Title: HKDC1 (Hexokinase), Gallus gallus

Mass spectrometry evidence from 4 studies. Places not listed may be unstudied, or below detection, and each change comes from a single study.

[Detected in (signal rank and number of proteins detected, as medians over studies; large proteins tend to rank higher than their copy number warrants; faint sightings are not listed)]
- liver	#500 of 5300 (1 study)
- brain	#1500 of 6300 (1 study)
- midbrain	#1500 of 5800 (1 study)
- chondrogenic micromass culture	#2400 of 5900 (1 study)